# Metabolites identified across pooled tissues of the Chinese tupelo Nyssa sinensis

Nyssa sinensis, the Chinese tupelo, is a deciduous tree in the family Nyssaceae, native to China and Vietnam. Extracts from several of its tissues were combined and analysed by liquid chromatography with tandem mass spectrometry. Compounds were named by matching their fragment spectra against reference libraries, and repeated spectra of the same compound were merged to give a reference list for the species.

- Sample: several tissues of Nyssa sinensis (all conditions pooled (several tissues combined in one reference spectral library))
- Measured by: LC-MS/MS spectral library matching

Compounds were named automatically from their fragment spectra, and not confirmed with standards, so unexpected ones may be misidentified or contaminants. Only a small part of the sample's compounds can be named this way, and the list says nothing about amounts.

- 3,4,5-Tricaffeoylquinic acid
- 3,4-Dimethyl-2,5-bis(3,4,5-trimethoxyphenyl)oxolane
- 3-O-Feruloylquinic acid
- 4-Oxododecanedioic acid
- 5'-Methylthioadenosine
- Azelaic acid
- Caffeoylquinic acid
- Chlorogenic acid
- Choline
- Dehydroascorbic acid
- Dihydroactinidiolide
- Ellagic acid
- Fragransin B2
- Glutamic acid
- Jasmonic acid
- Loliolide
- N-Acetylphenylalanine
- Phenylalanine
- Phloretin
- Phosphocholine
- Quinic acid
- Riboflavin
- Tryptophan
- Xanthurenic acid

Many of the named compounds are phenylpropanoids and other phenolics typical of woody plants, including chlorogenic acid and other caffeoyl- and feruloylquinic acid esters, ellagic acid and a tetrahydrofuran lignan. Loliolide and dihydroactinidiolide are breakdown products of carotenoids, and jasmonic acid is a plant stress hormone. Because the tissues were pooled, this list cannot show which organ any compound came from, and names for specific isomers rest on library matches alone.